CG3760, isoform C (CG3760-RB), Drosophila melanogaster [H0RNI8]

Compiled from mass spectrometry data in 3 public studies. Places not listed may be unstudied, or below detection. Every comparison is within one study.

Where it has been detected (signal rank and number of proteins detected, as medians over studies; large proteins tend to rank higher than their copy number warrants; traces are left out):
- head; rank 1700 of 3800 (1 study)

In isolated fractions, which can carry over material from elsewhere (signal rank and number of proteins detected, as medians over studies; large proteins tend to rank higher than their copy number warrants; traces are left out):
- embryo, nucleus; rank 900 of 3600 (1 study)

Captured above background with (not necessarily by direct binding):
- NeutrAvidin pull-downs of biotinylated proteins from fat body of Drosophila melanogaster larvae 6 h after wing imaginal disc ablation; cytosolic V5-TurboID vs lacZ without TurboID: quantified only in cytosolic V5-TurboID (n=3)
- NeutrAvidin pull-downs of biotinylated proteins from fat body of Drosophila melanogaster larvae 0 h after wing imaginal disc ablation; cytosolic V5-TurboID vs lacZ without TurboID: quantified only in cytosolic V5-TurboID (n=3)
- NeutrAvidin pull-downs of biotinylated proteins from fat body of non-ablated Drosophila melanogaster larvae, sampled at the 0 h time point; cytosolic V5-TurboID vs lacZ without TurboID: quantified only in cytosolic V5-TurboID (n=3)